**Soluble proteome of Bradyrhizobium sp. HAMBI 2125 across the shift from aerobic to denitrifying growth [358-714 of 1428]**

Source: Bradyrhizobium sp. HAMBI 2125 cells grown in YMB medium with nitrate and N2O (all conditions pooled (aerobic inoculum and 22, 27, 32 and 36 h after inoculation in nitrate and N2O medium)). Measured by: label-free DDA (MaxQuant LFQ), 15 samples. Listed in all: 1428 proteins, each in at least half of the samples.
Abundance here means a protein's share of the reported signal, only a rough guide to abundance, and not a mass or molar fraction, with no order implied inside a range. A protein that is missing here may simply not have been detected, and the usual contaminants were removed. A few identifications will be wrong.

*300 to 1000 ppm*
  accA Acetyl-coenzyme A carboxylase carboxyl transferase subunit alpha
  argB Acetylglutamate kinase
  argJ Arginine biosynthesis bifunctional protein ArgJ
  aroB 3-dehydroquinate synthase
  aroQ 3-dehydroquinate dehydratase
  dapA 4-hydroxy-tetrahydrodipicolinate synthase
  dksA RNA polymerase-binding transcription factor DksA
  dxr 1-deoxy-D-xylulose 5-phosphate reductoisomerase
  folE GTP cyclohydrolase 1
  frr Ribosome-recycling factor
  fur Ferric uptake regulation protein
  GA0061098_1001447 Fumarylacetoacetate (FAA) hydrolase family protein
  GA0061098_1001482 Acetyl coenzyme A synthetase (ADP forming), alpha domain-containing protein
  GA0061098_1001517 Periplasmic serine endoprotease DegP-like
  GA0061098_10016 TRAP-type mannitol/chloroaromatic compound transport system, substrate-binding protein
  GA0061098_1001695 Aspartyl-tRNA(Asn)/glutamyl-tRNA(Gln) amidotransferase subunit A
  GA0061098_1001735 D-3-phosphoglycerate dehydrogenase
  GA0061098_1002132 Guanine deaminase
  GA0061098_1002146 Invasion protein IalB, involved in pathogenesis
  GA0061098_1002158 3-oxoacyl-[acyl-carrier protein] reductase
  GA0061098_1002168 2-keto-3-deoxy-phosphogluconate aldolase
  GA0061098_1002215 NAD(P)-dependent dehydrogenase, short-chain alcohol dehydrogenase family
  GA0061098_1002422 Nuclease PIN
  GA0061098_1002429 TPR_21 domain-containing protein
  GA0061098_1002433 Branched-chain amino acid transport system substrate-binding protein
  GA0061098_1002470 3-oxoacyl-[acyl-carrier-protein] synthase 2
  GA0061098_1002472 TIGR00255 family protein
  GA0061098_100252 Aspartate/methionine/tyrosine aminotransferase
  GA0061098_1002543 Acetylornithine deacetylase
  GA0061098_100258 Acyl carrier protein
  GA0061098_100284 Enamidase
  GA0061098_1003193 Peroxiredoxin
  GA0061098_1003213 Aminopeptidase T. Metallo peptidase. MEROPS family M29
  GA0061098_1003304 Amino acid/amide ABC transporter substrate-binding protein, HAAT family
  GA0061098_1003330 Short chain enoyl-CoA hydratase /3-hydroxyacyl-CoA dehydrogenase
  GA0061098_1003347 Prephenate dehydratase
  GA0061098_1003377 ATP-dependent RNA helicase RhlE
  GA0061098_100383 4-hydroxy-tetrahydrodipicolinate synthase
  GA0061098_1004127 Peptidyl-prolyl cis-trans isomerase
  GA0061098_100415 Electron-transferring-flavoprotein dehydrogenase
  GA0061098_1004241 Methyl-accepting chemotaxis protein
  GA0061098_1004282 Amino acid/amide ABC transporter substrate-binding protein, HAAT family
  GA0061098_1004374 Cell cycle transcriptional regulator CtrA
  GA0061098_100443 Protein-disulfide isomerase
  GA0061098_100496 Carbohydrate ABC transporter ATP-binding protein, CUT1 family
  GA0061098_1005145 Heme-degrading monooxygenase HmoA
  GA0061098_100522 Putative spermidine/putrescine transport system substrate-binding protein
  GA0061098_100530 Enamine deaminase RidA, house cleaning of reactive enamine intermediates, YjgF/YER057c/UK114 family
  GA0061098_1006119 TRAP-type C4-dicarboxylate transport system, substrate-binding protein
  GA0061098_1006228 Homoserine dehydrogenase
  GA0061098_1006286 Biotin carboxylase
  GA0061098_10063 Uncharacterized protein
  GA0061098_100673 Protein-L-isoaspartate(D-aspartate) O-methyltransferase
  GA0061098_100720 ATP-dependent Clp protease ATP-binding subunit ClpA
  GA0061098_1007212 Periplasmic serine endoprotease DegP-like
  GA0061098_1007266 UDP-glucose 4-epimerase
  GA0061098_1007275 Sporadic carbohydrate cluster 2OG-Fe(II) oxygenase
  GA0061098_1007279 C-methyltransferase C-terminal domain-containing protein
  GA0061098_1008147 Starvation-inducible DNA-binding protein
  GA0061098_1008188 L-lactate dehydrogenase (Cytochrome)
  GA0061098_100822 Acetolactate synthase-1/2/3 large subunit
  GA0061098_1008269 Response regulator receiver protein
  GA0061098_1008276 Zinc protease
  GA0061098_1008319 Uncharacterized protein
  GA0061098_1008331 Cytochrome c
  GA0061098_10085 DUF1134 domain-containing protein
  GA0061098_100936 Ferredoxin--NADP reductase
  GA0061098_1010117 Two component transcriptional regulator, winged helix family
  GA0061098_1010135 3-methylmercaptopropionyl-CoA dehydrogenase
  GA0061098_1010136 Acetyl-CoA C-acetyltransferase
  GA0061098_1010146 TldD protein
  GA0061098_1010178 5-aminolevulinate synthase
  GA0061098_101075 Ferredoxin--NADP+ reductase
  GA0061098_1011138 D-methionine transport system substrate-binding protein
  GA0061098_1011209 L-idonate 5-dehydrogenase
  GA0061098_1012148 D-lactate dehydrogenase (Cytochrome)
  GA0061098_1012168 Uncharacterized protein
  GA0061098_101258 Malate dehydrogenase (Oxaloacetate-decarboxylating)(NADP+)
  GA0061098_1013128 3-oxoacyl-[acyl-carrier-protein] synthase I
  GA0061098_1013192 NADH dehydrogenase
  GA0061098_1013230 Uncharacterized protein
  GA0061098_101392 Succinate semialdehyde dehydrogenase
  GA0061098_101396 Sugar or nucleoside kinase, ribokinase family
  GA0061098_10144 Hemoglobin
  GA0061098_1017116 Farnesyl-diphosphate synthase
  GA0061098_1017155 Poly(3-hydroxybutyrate) depolymerase
  GA0061098_101731 Amino acid ABC transporter substrate-binding protein, PAAT family
  GA0061098_1018103 Enoyl-[acyl-carrier-protein] reductase
  GA0061098_101947 NAD(P)-dependent dehydrogenase, short-chain alcohol dehydrogenase family
  GA0061098_1020140 NADH dehydrogenase subunit L
  GA0061098_1021107 2-dehydropantoate 2-reductase
  GA0061098_102158 Predicted lipid-binding transport protein, Tim44 family
  GA0061098_102198 PepSY domain-containing protein
  GA0061098_1022107 DUF1476 domain-containing protein
  GA0061098_10222 Flagellin FlgL
  GA0061098_102435 Universal stress protein family protein
  GA0061098_102478 CubicO group peptidase, beta-lactamase class C family
  GA0061098_102518 Dihydrolipoyl dehydrogenase
  GA0061098_102666 Phosphate-binding protein PstS
  GA0061098_102755 Carbon monoxide dehydrogenase subunit G
  GA0061098_102914 Polyhydroxyalkanoate synthesis repressor PhaR
  GA0061098_102916 3-oxoacyl-[acyl-carrier-protein] reductase
  GA0061098_102983 Cobaltochelatase CobS subunit
  GA0061098_103224 Hippurate hydrolase
  GA0061098_10329 NADP-dependent 3-hydroxy acid dehydrogenase YdfG
  GA0061098_103351 Amidase
  GA0061098_103816 NAD(P)-dependent dehydrogenase, short-chain alcohol dehydrogenase family
  GA0061098_103847 GTPase, G3E family
  GA0061098_103851 Homospermidine synthase
  gatA Glutamyl-tRNA(Gln) amidotransferase subunit A
  gyrA DNA gyrase subunit A
  hslU ATP-dependent protease ATPase subunit HslU
  ileS Isoleucine--tRNA ligase
  ispDF Bifunctional enzyme IspD/IspF
  leuC 3-isopropylmalate dehydratase large subunit
  lysS Lysine--tRNA ligase
  miaB tRNA-2-methylthio-N(6)-dimethylallyladenosine synthase
  murA UDP-N-acetylglucosamine 1-carboxyvinyltransferase
  nuoI NADH-quinone oxidoreductase subunit I
  pdhA Pyruvate dehydrogenase E1 component subunit alpha
  pepA Probable cytosol aminopeptidase
  ppa Inorganic pyrophosphatase
  psd Phosphatidylserine decarboxylase proenzyme
  purM Phosphoribosylformylglycinamidine cyclo-ligase
  rpmC 50S ribosomal protein L29
  secY Protein translocase subunit SecY
  tal Transaldolase
  trpA Tryptophan synthase alpha chain
  yajC Sec translocon accessory complex subunit YajC
  ychF Ribosome-binding ATPase YchF
  yidC Membrane protein insertase YidC

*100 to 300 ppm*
  apt Adenine phosphoribosyltransferase
  argC N-acetyl-gamma-glutamyl-phosphate reductase
  argH Argininosuccinate lyase
  aroA 3-phosphoshikimate 1-carboxyvinyltransferase
  bamD Outer membrane protein assembly factor BamD
  carA Carbamoyl-phosphate synthase small chain
  cpoB Cell division coordinator CpoB
  dapB 4-hydroxy-tetrahydrodipicolinate reductase
  fabA 3-hydroxydecanoyl-[acyl-carrier-protein] dehydratase
  folD Bifunctional protein FolD
  ftsZ Cell division protein FtsZ
  GA0061098_1001438 Multiple monosaccharide-binding protein
  GA0061098_1001639 Hippurate hydrolase
  GA0061098_1001648 SSD domain-containing protein
  GA0061098_1001651 Hopanoid biosynthesis associated radical SAM protein HpnH
  GA0061098_1001654 Squalene-hopene/tetraprenyl-beta-curcumene cyclase
  GA0061098_1001655 Squalene-associated FAD-dependent desaturase
  GA0061098_1001712 Enoyl-CoA hydratase
  GA0061098_1001723 Hydroxypyruvate isomerase
  GA0061098_1001732 Putative hydro-lyase GA0061098_1001732
  GA0061098_1001734 N-carbamoyl-L-amino-acid hydrolase
  GA0061098_1001778 Peptide/nickel transport system substrate-binding protein
  GA0061098_1001794 Multidrug efflux pump
  GA0061098_10018 Iron-sulfur cluster carrier protein
  GA0061098_1001816 3-phenylpropionate/trans-cinnamate dioxygenase ferredoxin reductase subunit
  GA0061098_1002142 Tripartite-type tricarboxylate transporter, receptor component TctC
  GA0061098_10022 Glutamate carboxypeptidase
  GA0061098_1002214 Acyl dehydratase
  GA0061098_100224 Phospho-2-dehydro-3-deoxyheptonate aldolase
  GA0061098_10024 TRAP-type mannitol/chloroaromatic compound transport system, small permease component
  GA0061098_1002415 Arsenate reductase
  GA0061098_1002418 Amino acid/amide ABC transporter ATP-binding protein 2, HAAT family
  GA0061098_1002419 Branched-chain amino acid transport system substrate-binding protein
  GA0061098_1002454 Replicative DNA helicase
  GA0061098_1002507 Exopolyphosphatase / guanosine-5-triphosphate,3-diphosphate pyrophosphatase
  GA0061098_1002534 Peptidoglycan/xylan/chitin deacetylase, PgdA/CDA1 family
  GA0061098_100274 Amino acid/amide ABC transporter substrate-binding protein, HAAT family
  GA0061098_100317 Amino acid ABC transporter substrate-binding protein, PAAT family
  GA0061098_1003195 Long-chain acyl-CoA synthetase
  GA0061098_1003234 ABC-type transport system, substrate-binding protein
  GA0061098_1003266 Glutathione S-transferase
  GA0061098_1003283 Branched-chain amino acid transport system substrate-binding protein
  GA0061098_1003306 NAD(P)-dependent dehydrogenase, short-chain alcohol dehydrogenase family
  GA0061098_1003332 Acetyl-CoA C-acetyltransferase
  GA0061098_1003350 Microcin C transport system substrate-binding protein
  GA0061098_1003441 Membrane fusion protein, multidrug efflux system
  GA0061098_1003443 Inositol-1-monophosphatase
  GA0061098_1003455 Metallophosphoesterase, MG_246/BB_0505 family
  GA0061098_100387 D-3-phosphoglycerate dehydrogenase
  GA0061098_1004103 DUF4440 domain-containing protein
  GA0061098_1004214 Polysaccharide export outer membrane protein
  GA0061098_1004244 Two-component system, chemotaxis family, response regulator CheY
  GA0061098_1004247 Uncharacterized protein
  GA0061098_100427 Molybdenum cofactor biosynthesis protein B
  GA0061098_1004281 DNA binding domain-containing protein, excisionase family
  GA0061098_1004336 Acetoin utilization deacetylase AcuC
  GA0061098_100455 Ubiquinol-cytochrome c reductase iron-sulfur subunit
  GA0061098_1005127 3-oxoacid CoA-transferase subunit B
  GA0061098_1005133 Coproporphyrinogen-III oxidase
  GA0061098_1005173 Periplasmic nitrate reductase, electron transfer subunit
  GA0061098_1005193 Glutamate carboxypeptidase
  GA0061098_1005245 Nitrogenase protein alpha chain
  GA0061098_1005280 Peroxiredoxin (Alkyl hydroperoxide reductase subunit C)
  GA0061098_1005293 CobQ/CobB/MinD/ParA nucleotide binding domain-containing protein
  GA0061098_10053 Probable transcriptional regulatory protein GA0061098_10053
  GA0061098_100545 Glyoxylate/hydroxypyruvate reductase A
  GA0061098_100589 Oligoendopeptidase F
  GA0061098_100595 NAD(P) transhydrogenase subunit beta
  GA0061098_1006134 ETC complex I subunit conserved region
  GA0061098_1006174 Cold shock protein (Beta-ribbon, CspA family)
  GA0061098_1006203 Alkyl hydroperoxide reductase AhpD
  GA0061098_100622 TRAP-type C4-dicarboxylate transport system, substrate-binding protein
  GA0061098_1006237 Outer membrane immunogenic protein
  GA0061098_1006239 2-deoxy-D-gluconate 3-dehydrogenase
  GA0061098_1006252 Cysteine desulfurase
  GA0061098_1006257 Peptidase_S15 domain-containing protein
  GA0061098_1006282 Protein-disulfide isomerase
  GA0061098_1006285 Biotin carboxyl carrier protein of acetyl-CoA carboxylase
  GA0061098_1006297 NADH:ubiquinone oxidoreductase subunit
  GA0061098_100652 Two-component system, NtrC family, nitrogen regulation response regulator NtrX
  GA0061098_100672 Outer membrane protein
  GA0061098_1007137 Uncharacterized protein
  GA0061098_1007190 Methylisocitrate lyase
  GA0061098_1007205 Beta-lactamase
  GA0061098_1007268 Nucleoside-diphosphate-sugar epimerase
  GA0061098_1007271 Transketolase subunit A
  GA0061098_1007272 Transketolase subunit B
  GA0061098_1007276 Sporadic carbohydrate cluster protein, LIC12192 family
  GA0061098_1007368 Nitroreductase
  GA0061098_1008176 Acetyl-CoA C-acetyltransferase
  GA0061098_1008200 Ribosomal protein S18 acetylase RimI
  GA0061098_1008255 Uncharacterized protein
  GA0061098_1008268 HAD-superfamily class IIA hydrolase, TIGR01459
  GA0061098_1008275 Zinc protease
  GA0061098_1008282 Choline dehydrogenase
  GA0061098_1008288 Haloacetate dehalogenase
  GA0061098_1008312 ATP phosphoribosyltransferase regulatory subunit
  GA0061098_1008322 Uncharacterized protein
  GA0061098_100850 Cold-shock DNA-binding protein family
  GA0061098_100860 LemA protein
  GA0061098_1009102 Amino acid/amide ABC transporter substrate-binding protein, HAAT family
  GA0061098_1009175 Enoyl-CoA hydratase/carnithine racemase
  GA0061098_100935 DUF2147 domain-containing protein
  GA0061098_100960 Methionine-gamma-lyase
  GA0061098_100962 Xanthine dehydrogenase, molybdenum binding subunit apoprotein
  GA0061098_100968 dTDP-4-amino-4,6-dideoxygalactose transaminase
  GA0061098_100969 Predicted dehydrogenase
  GA0061098_1010101 Molybdate transport system substrate-binding protein
  GA0061098_1010142 Glutamate--cysteine ligase
  GA0061098_1010148 Cytochrome c oxidase subunit 2
  GA0061098_1010159 L-threonine synthase
  GA0061098_1010170 Sugar transporter
  GA0061098_1010217 Aminobenzoyl-glutamate utilization protein B
  GA0061098_1010245 3-hydroxyacyl-CoA dehydrogenase
  GA0061098_101037 NAD(P)-dependent dehydrogenase, short-chain alcohol dehydrogenase family
  GA0061098_101051 Dihydroorotase
  GA0061098_1011149 Ketopantoate reductase PanE/ApbA
  GA0061098_1011175 Flagellin
  GA0061098_1011199 Carboxymethylenebutenolidase
  GA0061098_1012103 Stringent starvation protein B
  GA0061098_1012180 Xaa-Pro aminopeptidase
  GA0061098_101269 NitT/TauT family transport system substrate-binding protein
  GA0061098_101285 Acetolactate synthase
  GA0061098_1013127 Enoyl-[acyl-carrier-protein] reductase
  GA0061098_1013159 Signal peptide peptidase A. Serine peptidase. MEROPS family S49
  GA0061098_1013167 Peroxiredoxin, Ohr subfamily
  GA0061098_1013178 PTS IIA-like nitrogen-regulatory protein PtsN
  GA0061098_1013231 Nicotinamidase/pyrazinamidase
  GA0061098_101424 NitT/TauT family transport system substrate-binding protein
  GA0061098_101510 Segregation and condensation protein A
  GA0061098_1015142 NADPH2:quinone reductase
  GA0061098_1015159 Cupin domain protein
  GA0061098_1015169 D-3-phosphoglycerate dehydrogenase
  GA0061098_101521 DUF815 domain-containing protein
  GA0061098_101556 Outer membrane immunogenic protein
  GA0061098_101566 Peptidyl-prolyl cis-trans isomerase
  GA0061098_101578 Uncharacterized protein, contains caspase domain
  GA0061098_1017141 Uncharacterized OsmC-related protein
  GA0061098_1017159 Two component transcriptional regulator, Fis family
  GA0061098_10172 Amino acid/amide ABC transporter substrate-binding protein, HAAT family
  GA0061098_1018118 3,4-dihydroxy-2-butanone 4-phosphate synthase /GTP cyclohydrolase II
  GA0061098_101872 3-methylmercaptopropionyl-CoA dehydrogenase
  GA0061098_1019107 Malonyl-CoA/methylmalonyl-CoA synthetase
  GA0061098_1019110 Succinate dehydrogenase / fumarate reductase membrane anchor subunit
  GA0061098_1019128 NADPH2:quinone reductase
  GA0061098_1019151 YggT family protein
  GA0061098_101976 SIMPL domain-containing protein
  GA0061098_101996 Carbonic anhydrase
  GA0061098_101999 Uncharacterized protein
  GA0061098_1020113 Cobalt-zinc-cadmium resistance protein CzcA
  GA0061098_1020114 Membrane fusion protein, cobalt-zinc-cadmium efflux system
  GA0061098_102038 Beta-barrel assembly machine subunit BamE
  GA0061098_102081 Heme-degrading monooxygenase HmoA
  GA0061098_102096 Nitrogen regulatory protein P-II family
  GA0061098_1021102 Thioredoxin
  GA0061098_102170 Chromosome segregation DNA-binding protein
  GA0061098_102179 Two component transcriptional regulator, winged helix family
  GA0061098_10221 Flagellin C-terminal helical region
  GA0061098_102233 Flagellar biosynthesis protein, FliO
  GA0061098_102241 Predicted lipid-binding transport protein, Tim44 family
  GA0061098_102256 SET domain-containing protein
  GA0061098_102356 NADPH2:quinone reductase
  GA0061098_102439 Cytochrome c oxidase cbb3-type subunit 4
  GA0061098_102458 Alcohol dehydrogenase
  GA0061098_102459 3-isopropylmalate dehydrogenase
  GA0061098_102528 NAD(P)H-dependent FMN reductase
  GA0061098_102538 Protein-export membrane protein SecG
  GA0061098_1026105 Amino acid/amide ABC transporter substrate-binding protein, HAAT family
  GA0061098_102677 NAD(P)-dependent dehydrogenase, short-chain alcohol dehydrogenase family
  GA0061098_102725 Hippurate hydrolase
  GA0061098_102739 Ribulose-phosphate 3-epimerase
  GA0061098_102742 L-aminopeptidase/D-esterase
  GA0061098_10278 L-threonine aldolase
  GA0061098_102789 SPFH domain / Band 7 family protein
  GA0061098_102837 UDP-galactose 4-epimerase
  GA0061098_102856 Acetylornithine deacetylase/Succinyl-diaminopimelate desuccinylase
  GA0061098_102921 DUF4167 domain-containing protein
  GA0061098_102937 CN hydrolase domain-containing protein
  GA0061098_103050 MoxR-like ATPase
  GA0061098_103215 Molybdenum cofactor synthesis domain-containing protein
  GA0061098_103250 Serine O-acetyltransferase
  GA0061098_103348 L-alanine-DL-glutamate epimerase
  GA0061098_103555 Alanine-glyoxylate transaminase / serine-glyoxylate transaminase / serine-pyruvate transaminase
  GA0061098_103711 Tripartite-type tricarboxylate transporter, receptor component TctC
  GA0061098_103737 S-formylglutathione hydrolase
  GA0061098_103857 Peptidyl-dipeptidase Dcp Metallo peptidase. MEROPS family M03A
  GA0061098_104220 Dihydroorotase
  GA0061098_104417 Uncharacterized protein YcnI
  GA0061098_104810 Putative quinone oxidoreductase, YhdH/YhfP family
  GA0061098_105010 Signal peptidase I
  GA0061098_105022 Porin
  gatB Aspartyl/glutamyl-tRNA(Asn/Gln) amidotransferase subunit B
  glmM Phosphoglucosamine mutase
  glnS Glutamine--tRNA ligase
  gshB Glutathione synthetase
  gyrB DNA gyrase subunit B
  hisA 1-(5-phosphoribosyl)-5-[(5-phosphoribosylamino)methylideneamino] imidazole-4-carboxamide isomerase
  hisB Imidazoleglycerol-phosphate dehydratase
  hisD Histidinol dehydrogenase
  hisG ATP phosphoribosyltransferase
  hppA K(+)-insensitive pyrophosphate-energized proton pump
  hslV ATP-dependent protease subunit HslV
  infA Translation initiation factor IF-1
  ispE 4-diphosphocytidyl-2-C-methyl-D-erythritol kinase
  kdsB 3-deoxy-manno-octulosonate cytidylyltransferase
  lepA Elongation factor 4
  lysA Diaminopimelate decarboxylase
  metG Methionine--tRNA ligase
  ntrC DNA-binding transcriptional regulator NtrC
  parE DNA topoisomerase 4 subunit B
  prfC Peptide chain release factor 3
  purD Phosphoribosylamine--glycine ligase
  purF Amidophosphoribosyltransferase
  purU Formyltetrahydrofolate deformylase
  pyrB Aspartate carbamoyltransferase
  pyrH Uridylate kinase
  recA Protein RecA
  rpmG 50S ribosomal protein L33
  secD Protein translocase subunit SecD
  serS Serine--tRNA ligase
  topA DNA topoisomerase 1
  tpiA Triosephosphate isomerase
  trpD Anthranilate phosphoribosyltransferase
  tyrS Tyrosine--tRNA ligase
  uvrA UvrABC system protein A
  uxuA Mannonate dehydratase